NRD1 – Nardilysin in Homo sapiens

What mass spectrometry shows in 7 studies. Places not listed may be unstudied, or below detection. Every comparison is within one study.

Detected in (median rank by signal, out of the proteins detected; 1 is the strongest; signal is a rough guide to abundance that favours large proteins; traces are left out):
- kidney tubular epithelial cells	rank 1200 of 9200 (1 study)
- SCC61 cells	rank 900 of 3300 (1 study)
- JSQ-3 cells	rank 1100 of 3300 (1 study)
- ARPE-19 cells	rank 2000 of 8300 (1 study)
- SQ20B cells	rank 1300 of 3200 (1 study)
- BT-20 cells	rank 2100 of 8100 (1 study)
- Hs 578T cells	rank 2300 of 5800 (1 study)
- prefrontal cortex	rank 4300 of 8500 (1 study)

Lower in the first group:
- day 4 of differentiation vs day 0 iPSCs — human Ff-I01 iPSCs differentiated into hepatocyte-like cells in 2D culture — 1.5× (n=2)
- day 7 of differentiation vs day 0 iPSCs — human Ff-I01 iPSCs differentiated into hepatocyte-like cells in 2D culture — 4.5× (n=3)
- day 9 of differentiation vs day 0 iPSCs — human Ff-I01 iPSCs differentiated into hepatocyte-like cells in 2D culture — 3.7× (n=3)
- day 11 of differentiation vs day 0 iPSCs — human Ff-I01 iPSCs differentiated into hepatocyte-like cells in 2D culture — 4.6× (n=3); this study has 3 more such comparisons
- day 59 duct-like organoids vs day 13 pancreatic progenitors — pancreatic cells differentiated in vitro from human embryonic stem cell line HUES8 — 1.3× (n=3)